# Protein phosphatase PP2A regulatory subunit A (paa1) in Schizosaccharomyces pombe

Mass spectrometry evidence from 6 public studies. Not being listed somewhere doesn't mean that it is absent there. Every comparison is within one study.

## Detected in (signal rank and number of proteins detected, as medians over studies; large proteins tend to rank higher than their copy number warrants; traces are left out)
- cultured cells [rank 370 of 1800 (4 studies, 260 to 650)]

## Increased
- culture medium of Schizosaccharomyces pombe cells grown in defined synthetic medium for 12 h | phosphate starvation for 12 h vs phosphate-replete medium | 2.4x (n=3)

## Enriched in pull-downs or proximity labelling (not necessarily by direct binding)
- anti-GFP pull-downs from Schizosaccharomyces pombe cells | Epe1-GFP pull-down vs untagged control | 2.2x (n=3)
- anti-GFP pull-downs from Schizosaccharomyces pombe cells | Epe1ΔN150-GFP pull-down vs untagged control | 2.9x (n=3)